Caenorhabditis elegans CELE_F54D5.3 (NIM-2 protein)

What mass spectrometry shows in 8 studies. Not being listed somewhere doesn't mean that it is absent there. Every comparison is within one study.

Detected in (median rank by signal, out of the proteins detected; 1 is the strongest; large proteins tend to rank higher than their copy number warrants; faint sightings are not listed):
whole body  #1600 of 4700 (3 studies, 600 to 3600)
whole organism  #1900 of 4300 (2 studies, 840 to 3000)
larva  #1700 of 3300 (1 study)

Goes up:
adult day 10 vs adult day 1, in single whole adult Caenorhabditis elegans worms: quantified only in Day 10 (n=10)
adult day 10 vs adult day 5, in single whole adult Caenorhabditis elegans worms: 2.8x (n=10)
UV-B (60 mJ/cm2, 6 h) vs mock treatment, in whole L1 larvae of Caenorhabditis elegans (wild type N2): 1.7x (n=5)
UV-B (60 mJ/cm2, 6 h) vs mock treatment, in whole L1 larvae of Caenorhabditis elegans lin-52(n771) mutants: 1.8x (n=5)
day 5 vs day 1 of adulthood, wild type, in whole adult C. elegans worms: 1.6x (n=4)
day 15 vs day 1 of adulthood, wild type, in whole adult C. elegans worms: 1.8x (n=4)